aldob Fructose-bisphosphate aldolase B in Danio rerio

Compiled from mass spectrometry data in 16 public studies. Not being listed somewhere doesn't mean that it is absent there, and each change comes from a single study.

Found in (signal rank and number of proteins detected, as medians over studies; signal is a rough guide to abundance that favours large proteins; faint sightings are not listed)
* liver [no. 8 of 3000 (2 studies, 5 to 10)]
* embryo [no. 120 of 4100 (2 studies)]
* testis [no. 81 of 1100 (1 study)]
* gut [no. 56 of 480 (1 study)]
* sperm [no. 330 of 4700 (1 study)]
* endothelial cells [no. 250 of 2000 (1 study)]
* larva [no. 260 of 1300 (3 studies, 79 to 410)]
* gastrointestinal tract [no. 390 of 1700 (1 study)]
* larval trunk [no. 870 of 5700 (1 study)]
* brain [no. 360 of 800 (1 study)]
* PAC2 cells [no. 1100 of 6400 (1 study)]
* eye [no. 740 of 2700 (1 study)]
* atrium [no. 1200 of 5300 (1 study)]
* ventricle [no. 1900 of 5000 (1 study)]

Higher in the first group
* day 28 (late stationary phase) vs day 4 (early exponential phase), in zebrafish PAC2 embryonic cell line cultured cells: 1.5× (n=3)
* day 18 (early stationary phase) vs day 7 (mid-exponential phase), in zebrafish PAC2 embryonic cell line cultured cells: 1.8× (n=3)